mlp-1 (MLP/CRP family (Muscle LIM Protein/Cysteine-rich Protein)) in Caenorhabditis elegans

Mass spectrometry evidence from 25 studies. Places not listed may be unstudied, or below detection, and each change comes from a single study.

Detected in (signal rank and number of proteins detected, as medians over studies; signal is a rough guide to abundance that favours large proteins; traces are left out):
- whole body	#930 of 4700 (7 studies, 540 to 2300)
- whole organism	#910 of 4500 (5 studies, 630 to 2600)
- whole animal	#940 of 4300 (3 studies, 730 to 2200)
- adult worm	#660 of 2100 (1 study)
- young adult	#1000 of 4900 (3 studies, 430 to 1900)
- dauer larva	#860 of 3100 (1 study)
- L4 larva	#650 of 1700 (1 study)
- larva	#1200 of 3300 (1 study)

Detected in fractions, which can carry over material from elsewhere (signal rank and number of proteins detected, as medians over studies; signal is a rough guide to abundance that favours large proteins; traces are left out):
- whole-animal lysate, soluble fraction	#490 of 4000 (1 study)

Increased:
- whole L1 larvae of Caenorhabditis elegans (wild type N2); UV-B (60 mJ/cm2, 6 h) vs mock treatment: 1.6-fold (n=5)
- whole L1 larvae of Caenorhabditis elegans lin-52(n771) mutants; UV-B (60 mJ/cm2, 6 h) vs mock treatment: 1.5-fold (n=5)
- whole adult C. elegans worms; day 5 vs day 1 of adulthood, wild type: 1.8-fold (n=4)
- whole adult C. elegans worms; daf-2(e1370) vs wild type, both at day 15 of adulthood: 2.8-fold (n=4)
- whole adult Caenorhabditis elegans worms fed E. coli HT115; tif-1A RNAi vs control RNAi at adult day 12: 1.6-fold (n=5)

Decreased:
- whole Caenorhabditis elegans worms; ufd-3 mutant vs wild type: 1.6-fold (n=3)

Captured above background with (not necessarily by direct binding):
- TurboID proximity-labelling pull-downs from adult Caenorhabditis elegans; TurboID::PRG-1 pull-down vs TurboID::PIE-1 3'UTR control: 9.1-fold (n=3)
- TurboID proximity-labelling pull-downs from adult Caenorhabditis elegans; TurboID::NPP-14 pull-down vs TurboID::PIE-1 3'UTR control: 51-fold (n=3)
- streptavidin pull-downs from whole-worm lysates of Caenorhabditis elegans; SUTU-7::TurboID pull-down vs rab-3 promoter TurboID control pull-down: 45-fold (n=3)